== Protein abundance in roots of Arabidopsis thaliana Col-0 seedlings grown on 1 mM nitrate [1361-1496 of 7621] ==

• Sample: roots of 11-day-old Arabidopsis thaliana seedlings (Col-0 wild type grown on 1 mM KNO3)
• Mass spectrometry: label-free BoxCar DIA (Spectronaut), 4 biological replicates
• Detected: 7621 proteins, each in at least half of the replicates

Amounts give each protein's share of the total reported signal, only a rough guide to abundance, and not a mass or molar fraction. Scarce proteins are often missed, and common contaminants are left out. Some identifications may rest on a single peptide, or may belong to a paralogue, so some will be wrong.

{"gene_name": "TS1", "accession": "Q9S7B5", "protein_name": "Threonine synthase 1, chloroplastic", "share (ppm)": 150}
{"gene_name": "AT3G09980", "accession": "AT3G09980", "protein_name": "ankyrin repeat 30A-like protein (DUF662)", "share (ppm)": 150}
{"gene_name": "SDH7A", "accession": "Q9C5E8", "protein_name": "Succinate dehydrogenase subunit 7A, mitochondrial", "share (ppm)": 150}
{"gene_name": "PRP19A", "accession": "Q94BR4", "protein_name": "Pre-mRNA-processing factor 19 homolog 1", "share (ppm)": 150}
{"gene_name": "AT1G29250", "accession": "AT1G29250", "protein_name": "Alba DNA/RNA-binding protein", "share (ppm)": 150}
{"gene_name": "At1g27530", "accession": "Q9SXC8", "protein_name": "Ubiquitin-fold modifier-conjugating enzyme 1", "share (ppm)": 150}
{"gene_name": "RGGA", "accession": "O23523", "protein_name": "RGG repeats nuclear RNA binding protein A", "share (ppm)": 150}
{"gene_name": "At4g13360", "accession": "Q9T0K7", "protein_name": "3-hydroxyisobutyryl-CoA hydrolase-like protein 3, mitochondrial", "share (ppm)": 150}
{"gene_name": "USP", "accession": "Q9C5I1", "protein_name": "UDP-sugar pyrophosphorylase", "share (ppm)": 150}
{"gene_name": "AT5G41970", "accession": "AT5G41970", "protein_name": "Metal-dependent protein hydrolase", "share (ppm)": 150}
{"gene_name": "PSAT2", "accession": "Q9SHP0", "protein_name": "Phosphoserine aminotransferase 2, chloroplastic", "share (ppm)": 150}
{"gene_name": "CXE2", "accession": "Q9SX78", "protein_name": "Probable carboxylesterase 2", "share (ppm)": 140}
{"gene_name": "At2g39530", "accession": "Q8GWD5", "protein_name": "CASP-like protein 4D1", "share (ppm)": 140}
{"gene_name": "RPL19A", "accession": "Q9SRX2", "protein_name": "Large ribosomal subunit protein eL19x", "share (ppm)": 140}
{"gene_name": "TPR1", "accession": "Q0WV90", "protein_name": "Topless-related protein 1", "share (ppm)": 140}
{"gene_name": "At3g22850", "accession": "AT3G22850", "protein_name": "aluminum induced protein with YGL and LRDR motifs", "share (ppm)": 140}
{"gene_name": "RZ1C", "accession": "Q8RWN5", "protein_name": "Glycine-rich RNA-binding protein RZ1C", "share (ppm)": 140}
{"gene_name": "At2g31490", "accession": "AT2G31490", "protein_name": "neuronal acetylcholine receptor subunit alpha-5", "share (ppm)": 140}
{"gene_name": "At1g55450", "accession": "AT1G55450", "protein_name": "S-adenosyl-L-methionine-dependent methyltransferases superfamily protein", "share (ppm)": 140}
{"gene_name": "CAS1", "accession": "P38605", "protein_name": "Cycloartenol synthase", "share (ppm)": 140}
{"gene_name": "At5g19680", "accession": "Q84WJ9", "protein_name": "Protein phosphatase 1 regulatory inhibitor subunit PPP1R7 homolog", "share (ppm)": 140}
{"gene_name": "HP30-2", "accession": "Q9FLT9", "protein_name": "Chloroplastic import inner membrane translocase subunit HP30-2", "share (ppm)": 140}
{"gene_name": "PER54", "accession": "Q9FG34", "protein_name": "Peroxidase 54", "share (ppm)": 140}
{"gene_name": "At3g59500", "accession": "AT3G59500", "protein_name": "Integral membrane HRF1 family protein", "share (ppm)": 140}
{"gene_name": "TIM", "accession": "Q9SKP6", "protein_name": "Triosephosphate isomerase, chloroplastic", "share (ppm)": 140}
{"gene_name": "AT1G20220", "accession": "AT1G20220", "protein_name": "Alba DNA/RNA-binding protein", "share (ppm)": 140}
{"gene_name": "GLDH", "accession": "Q9SU56", "protein_name": "L-galactono-1,4-lactone dehydrogenase, mitochondrial", "share (ppm)": 140}
{"gene_name": "PME25", "accession": "Q94CB1", "protein_name": "Probable pectinesterase/pectinesterase inhibitor 25", "share (ppm)": 140}
{"gene_name": "CYP71B37", "accession": "Q9LIP3", "protein_name": "Cytochrome P450 71B37", "share (ppm)": 140}
{"gene_name": "DAAT", "accession": "Q8L493", "protein_name": "D-amino-acid transaminase, chloroplastic", "share (ppm)": 140}
{"gene_name": "At5g38830", "accession": "B3LFA4", "protein_name": "Cysteine--tRNA ligase 2, cytoplasmic", "share (ppm)": 140}
{"gene_name": "PAT1", "accession": "Q0WPK4", "protein_name": "Protein PAT1 homolog", "share (ppm)": 140}
{"gene_name": "PLC4", "accession": "Q944C1", "protein_name": "Phosphoinositide phospholipase C 4", "share (ppm)": 140}
{"gene_name": "At3g05500", "accession": "Q9MA63", "protein_name": "REF/SRPP-like protein At3g05500", "share (ppm)": 140}
{"gene_name": "GYRA", "accession": "Q9CAF6", "protein_name": "DNA gyrase subunit A, chloroplastic/mitochondrial", "share (ppm)": 140}
{"gene_name": "ITPK1", "accession": "Q9SBA5", "protein_name": "Inositol-tetrakisphosphate 1-kinase 1", "share (ppm)": 140}
{"gene_name": "CRT3", "accession": "O04153", "protein_name": "Calreticulin-3", "share (ppm)": 140}
{"gene_name": "At2g47380", "accession": "O22912", "protein_name": "Probable cytochrome c oxidase subunit 5C-1", "share (ppm)": 140}
{"gene_name": "UCR1-1", "accession": "Q94JS0", "protein_name": "Cytochrome b-c1 complex subunit Rieske-1, mitochondrial", "share (ppm)": 140}
{"gene_name": "RBG3", "accession": "Q9FNR1", "protein_name": "Glycine-rich RNA-binding protein 3, mitochondrial", "share (ppm)": 140}
{"gene_name": "At4g32940", "accession": "Q39119", "protein_name": "Vacuolar-processing enzyme gamma-isozyme", "share (ppm)": 140}
{"gene_name": "RPS23B", "accession": "P49201", "protein_name": "Small ribosomal subunit protein uS12y", "share (ppm)": 140}
{"gene_name": "UGT78D2", "accession": "Q9LFJ8", "protein_name": "Flavonol 3-O-glucosyltransferase", "share (ppm)": 140}
{"gene_name": "EBM", "accession": "Q75W54", "protein_name": "Mannosylglycoprotein endo-beta-mannosidase", "share (ppm)": 140}
{"gene_name": "ARP4", "accession": "Q84M92", "protein_name": "Actin-related protein 4", "share (ppm)": 140}
{"gene_name": "ARL8B", "accession": "Q93Y31", "protein_name": "ADP-ribosylation factor-like protein 8b", "share (ppm)": 140}
{"gene_name": "TRS130", "accession": "F4K0C4", "protein_name": "Trafficking protein particle complex II-specific subunit 130 homolog", "share (ppm)": 140}
{"gene_name": "RPS12C", "accession": "Q9SKZ3", "protein_name": "Small ribosomal subunit protein eS12y", "share (ppm)": 140}
{"gene_name": "FACE1", "accession": "Q8RX88", "protein_name": "CAAX prenyl protease 1 homolog", "share (ppm)": 140}
{"gene_name": "RTNLB5", "accession": "O82352", "protein_name": "Reticulon-like protein B5", "share (ppm)": 140}
{"gene_name": "FER1", "accession": "Q39101", "protein_name": "Ferritin-1, chloroplastic", "share (ppm)": 140}
{"gene_name": "CKA1", "accession": "Q08467", "protein_name": "Casein kinase II subunit alpha-1", "share (ppm)": 140}
{"gene_name": "PER56", "accession": "Q9LXG3", "protein_name": "Peroxidase 56", "share (ppm)": 140}
{"gene_name": "EMB2360", "accession": "P42770", "protein_name": "Glutathione reductase, chloroplastic", "share (ppm)": 140}
{"gene_name": "PER61", "accession": "Q9FLV5", "protein_name": "Probable peroxidase 61", "share (ppm)": 140}
{"gene_name": "VAMP714", "accession": "Q9FMR5", "protein_name": "Vesicle-associated membrane protein 714", "share (ppm)": 140}
{"gene_name": "At1g09620", "accession": "F4I116", "protein_name": "Leucine--tRNA ligase, cytoplasmic", "share (ppm)": 140}
{"gene_name": "At1g56140", "accession": "C0LGH3", "protein_name": "Probable LRR receptor-like serine/threonine-protein kinase At1g56140", "share (ppm)": 140}
{"gene_name": "HPD", "accession": "P93836", "protein_name": "4-hydroxyphenylpyruvate dioxygenase", "share (ppm)": 140}
{"gene_name": "FMT", "accession": "F4J5S1", "protein_name": "Clustered mitochondria protein", "share (ppm)": 140}
{"gene_name": "RPP1C", "accession": "Q8LEQ0", "protein_name": "Large ribosomal subunit protein P1y", "share (ppm)": 140}
{"gene_name": "IGMT5", "accession": "Q9SRD4", "protein_name": "Indole glucosinolate O-methyltransferase 5", "share (ppm)": 140}
{"gene_name": "PXG4", "accession": "Q9CAB7", "protein_name": "Probable peroxygenase 4", "share (ppm)": 140}
{"gene_name": "STR18", "accession": "Q9FKW8", "protein_name": "Thiosulfate sulfurtransferase 18", "share (ppm)": 140}
{"gene_name": "At3g12010", "accession": "AT3G12010", "protein_name": "C18orf8", "share (ppm)": 140}
{"gene_name": "PBB2", "accession": "Q7DLS1", "protein_name": "Proteasome subunit beta type-7-B", "share (ppm)": 140}
{"gene_name": "At1g34750", "accession": "Q9S9Z7", "protein_name": "Probable protein phosphatase 2C 10", "share (ppm)": 140}
{"gene_name": "NOP5-2", "accession": "Q9MAB3", "protein_name": "Probable nucleolar protein 5-2", "share (ppm)": 140}
{"gene_name": "CARK1", "accession": "Q9LUT0", "protein_name": "Receptor-like cytoplasmic kinase 1", "share (ppm)": 140}
{"gene_name": "AT5G54870", "accession": "AT5G54870", "protein_name": "inositol-1%2C4%2C5-trisphosphate 5-phosphatase", "share (ppm)": 140}
{"gene_name": "CAR10", "accession": "Q9ZVF1", "protein_name": "Protein C2-DOMAIN ABA-RELATED 10", "share (ppm)": 140}
{"gene_name": "AHA4", "accession": "Q9SU58", "protein_name": "ATPase 4, plasma membrane-type", "share (ppm)": 140}
{"gene_name": "CYP705A5", "accession": "Q9FI39", "protein_name": "Cytochrome P450 705A5", "share (ppm)": 140}
{"gene_name": "RPL32A", "accession": "P49211", "protein_name": "Large ribosomal subunit protein eL32z", "share (ppm)": 140}
{"gene_name": "VAMP711", "accession": "O49377", "protein_name": "Vesicle-associated membrane protein 711", "share (ppm)": 140}
{"gene_name": "EIF2B", "accession": "Q41969", "protein_name": "Eukaryotic translation initiation factor 2 subunit beta", "share (ppm)": 140}
{"gene_name": "EXL4", "accession": "Q9FY71", "protein_name": "Protein EXORDIUM-like 4", "share (ppm)": 140}
{"gene_name": "VLN2", "accession": "O81644", "protein_name": "Villin-2", "share (ppm)": 140}
{"gene_name": "At2g25910", "accession": "AT2G25910", "protein_name": "3'-5' exonuclease domain-containing protein / K homology domain-containing protein / KH domain-containing protein", "share (ppm)": 140}
{"gene_name": "CALS1", "accession": "Q9AUE0", "protein_name": "Callose synthase 1", "share (ppm)": 140}
{"gene_name": "GLYR1", "accession": "Q9LSV0", "protein_name": "Glyoxylate/succinic semialdehyde reductase 1", "share (ppm)": 140}
{"gene_name": "At2g41810", "accession": "AT2G41810", "protein_name": "imidazolonepropionase (Protein of unknown function%2C DUF642)", "share (ppm)": 140}
{"gene_name": "NUDT7", "accession": "Q9SU14", "protein_name": "Nudix hydrolase 7", "share (ppm)": 140}
{"gene_name": "AAE7", "accession": "Q8VZF1", "protein_name": "Acetate/butyrate--CoA ligase AAE7, peroxisomal", "share (ppm)": 140}
{"gene_name": "HISN3", "accession": "O82782", "protein_name": "1-(5-phosphoribosyl)-5-[(5-phosphoribosylamino)methylideneamino] imidazole-4-carboxamide isomerase HISN3, chloroplastic", "share (ppm)": 140}
{"gene_name": "PCMP-E102", "accession": "Q9FIH2", "protein_name": "Pentatricopeptide repeat-containing protein At5g42450, mitochondrial", "share (ppm)": 130}
{"gene_name": "At5g16150", "accession": "Q56ZZ7", "protein_name": "Plastidic glucose transporter 4", "share (ppm)": 130}
{"gene_name": "PDS5A", "accession": "B6EUB3", "protein_name": "Sister chromatid cohesion protein PDS5 homolog A", "share (ppm)": 130}
{"gene_name": "GULLO3", "accession": "Q9LYD8", "protein_name": "L-gulonolactone oxidase 3", "share (ppm)": 130}
{"gene_name": "At3g08030", "accession": "AT3G08030", "protein_name": "DNA-directed RNA polymerase subunit beta (Protein of unknown function%2C DUF642)", "share (ppm)": 130}
{"gene_name": "VPS45", "accession": "O49048", "protein_name": "Vacuolar protein sorting-associated protein 45 homolog", "share (ppm)": 130}
{"gene_name": "AGD6", "accession": "Q9M354", "protein_name": "Probable ADP-ribosylation factor GTPase-activating protein AGD6", "share (ppm)": 130}
{"gene_name": "ASN2", "accession": "Q9LV77", "protein_name": "Asparagine synthetase [glutamine-hydrolyzing] 2", "share (ppm)": 130}
{"gene_name": "AT1G29310", "accession": "AT1G29310", "protein_name": "SecY protein transport family protein", "share (ppm)": 130}
{"gene_name": "CDKA-1", "accession": "P24100", "protein_name": "Cyclin-dependent kinase A-1", "share (ppm)": 130}
{"gene_name": "At1g64950", "accession": "AT1G64950", "protein_name": "cytochrome P450%2C family 89%2C subfamily A%2C polypeptide 5", "share (ppm)": 130}
{"gene_name": "At5g18400", "accession": "Q8L7Z3", "protein_name": "Anamorsin homolog", "share (ppm)": 130}
{"gene_name": "RPS3AA", "accession": "Q9CAV0", "protein_name": "Small ribosomal subunit protein eS1z", "share (ppm)": 130}
{"gene_name": "VPS26A", "accession": "Q9FJD0", "protein_name": "Vacuolar protein sorting-associated protein 26A", "share (ppm)": 130}
{"gene_name": "XTH4", "accession": "Q39099", "protein_name": "Xyloglucan endotransglucosylase/hydrolase protein 4", "share (ppm)": 130}
{"gene_name": "UGD3", "accession": "Q9LF33", "protein_name": "UDP-glucose 6-dehydrogenase 3", "share (ppm)": 130}
{"gene_name": "PBP2", "accession": "O04313", "protein_name": "PYK10-binding protein 2", "share (ppm)": 130}
{"gene_name": "At1g64850", "accession": "AT1G64850", "protein_name": "Calcium-binding EF hand family protein", "share (ppm)": 130}
{"gene_name": "OVA9", "accession": "Q8W4F3", "protein_name": "Glutamine--tRNA ligase, cytoplasmic", "share (ppm)": 130}
{"gene_name": "At5g36230", "accession": "AT5G36230", "protein_name": "ARM repeat superfamily protein", "share (ppm)": 130}
{"gene_name": "BETAA-AD", "accession": "Q9LDK9", "protein_name": "Beta-adaptin-like protein A", "share (ppm)": 130}
{"gene_name": "PHB1", "accession": "O49460", "protein_name": "Prohibitin-1, mitochondrial", "share (ppm)": 130}
{"gene_name": "CERK1", "accession": "A8R7E6", "protein_name": "Chitin elicitor receptor kinase 1", "share (ppm)": 130}
{"gene_name": "At3g04480", "accession": "AT3G04480", "protein_name": "endoribonuclease", "share (ppm)": 130}
{"gene_name": "ABCI6", "accession": "Q9CAF5", "protein_name": "ABC transporter I family member 6, chloroplastic", "share (ppm)": 130}
{"gene_name": "SERGT1", "accession": "Q8VYF9", "protein_name": "Peptidyl serine alpha-galactosyltransferase", "share (ppm)": 130}
{"gene_name": "At3g26720", "accession": "P94078", "protein_name": "Alpha-mannosidase At3g26720", "share (ppm)": 130}
{"gene_name": "AN", "accession": "O23702", "protein_name": "C-terminal binding protein AN", "share (ppm)": 130}
{"gene_name": "At1g21660", "accession": "AT1G21660", "protein_name": "Chaperone DnaJ-domain superfamily protein", "share (ppm)": 130}
{"gene_name": "ABCA2", "accession": "Q84K47", "protein_name": "ABC transporter A family member 2", "share (ppm)": 130}
{"gene_name": "AGD2", "accession": "Q84M96", "protein_name": "Probable aldo-keto reductase 2", "share (ppm)": 130}
{"gene_name": "CRK25", "accession": "Q9M0X5", "protein_name": "Cysteine-rich receptor-like protein kinase 25", "share (ppm)": 130}
{"gene_name": "SRP-54C", "accession": "P49967", "protein_name": "Signal recognition particle subunit SRP54 3", "share (ppm)": 130}
{"gene_name": "CALS9", "accession": "Q9SFU6", "protein_name": "Callose synthase 9", "share (ppm)": 130}
{"gene_name": "DRT111", "accession": "P42698", "protein_name": "DNA-damage-repair/toleration protein 111", "share (ppm)": 130}
{"gene_name": "SPL14", "accession": "Q8RY95", "protein_name": "Squamosa promoter-binding-like protein 14", "share (ppm)": 130}
{"gene_name": "At5g02050", "accession": "AT5G02050", "protein_name": "Mitochondrial glycoprotein family protein", "share (ppm)": 130}
{"gene_name": "At1g24050", "accession": "AT1G24050", "protein_name": "RNA-processing%2C Lsm domain-containing protein", "share (ppm)": 130}
{"gene_name": "At1g44960", "accession": "AT1G44960", "protein_name": "SNARE associated Golgi protein family", "share (ppm)": 130}
{"gene_name": "TPS30", "accession": "Q9LH31", "protein_name": "Terpenoid synthase 30", "share (ppm)": 130}
{"gene_name": "NRPB5A", "accession": "O81098", "protein_name": "DNA-directed RNA polymerases II and IV subunit 5A", "share (ppm)": 130}
{"gene_name": "MAGO", "accession": "O23676", "protein_name": "Protein mago nashi homolog", "share (ppm)": 130}
{"gene_name": "CAR8", "accession": "O49303", "protein_name": "Protein C2-DOMAIN ABA-RELATED 8", "share (ppm)": 130}
{"gene_name": "PBE1", "accession": "O23717", "protein_name": "Proteasome subunit beta type-5-A", "share (ppm)": 130}
{"gene_name": "RH38", "accession": "Q93ZG7", "protein_name": "DEAD-box ATP-dependent RNA helicase 38", "share (ppm)": 130}
{"gene_name": "FLA13", "accession": "Q9FFH6", "protein_name": "Fasciclin-like arabinogalactan protein 13", "share (ppm)": 130}
{"gene_name": "PUB1", "accession": "Q9LF41", "protein_name": "Probable ubiquitin conjugation factor E4", "share (ppm)": 130}
{"gene_name": "ALEU", "accession": "Q8H166", "protein_name": "Thiol protease aleurain", "share (ppm)": 130}
{"gene_name": "PFP-BETA1", "accession": "Q8W4M5", "protein_name": "Pyrophosphate--fructose 6-phosphate 1-phosphotransferase subunit beta 1", "share (ppm)": 130}
{"gene_name": "IQD2", "accession": "Q93ZH7", "protein_name": "Protein IQ-DOMAIN 2", "share (ppm)": 130}
{"gene_name": "HSK", "accession": "Q8L7R2", "protein_name": "Homoserine kinase", "share (ppm)": 130}